Title: Amuc_1125 (UDP-glucose 4-epimerase), Akkermansia muciniphila

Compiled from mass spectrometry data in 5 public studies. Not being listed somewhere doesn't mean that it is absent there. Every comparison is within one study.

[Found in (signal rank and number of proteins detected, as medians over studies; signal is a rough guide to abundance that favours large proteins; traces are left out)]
• cultured cells — #140 of 710 (3 studies, 99 to 160)
• feces (Mus musculus with Bacteroides caecimuris with Akkermansia muciniphila) — #1300 of 3900 (1 study)

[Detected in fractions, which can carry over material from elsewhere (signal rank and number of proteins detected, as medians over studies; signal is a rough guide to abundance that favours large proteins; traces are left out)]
• cultured cells, extracellular vesicles — #27 of 1200 (1 study)
• cultured cells, EV-free supernatant — #49 of 1000 (1 study)

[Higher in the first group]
• added Akkermansia muciniphila vs Bacteroides caecimuris alone, in control mice, in feces of gnotobiotic mice colonized with Bacteroides caecimuris: quantified only in wild type, +Akkermansia (n=6)
• added Akkermansia muciniphila vs Bacteroides caecimuris alone, in Hsp60-deleted mice, in feces of gnotobiotic mice colonized with Bacteroides caecimuris: quantified only in Hsp60 deletion, +Akkermansia (n=6)